# SNW domain containing 1 (SNW1), Chlorocebus sabaeus

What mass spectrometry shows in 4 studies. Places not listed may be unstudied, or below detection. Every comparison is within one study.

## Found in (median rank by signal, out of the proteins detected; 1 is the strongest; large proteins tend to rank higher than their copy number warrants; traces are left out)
* Vero E6 cells | rank 440 of 5100 (2 studies, 140 to 740)
* Vero E6 cells (Chlorocebus sabaeus with Severe acute respiratory syndrome coronavirus 2) | rank 520 of 4400 (3 studies, 220 to 1000)
* COS-7 cells | rank 1400 of 7900 (1 study)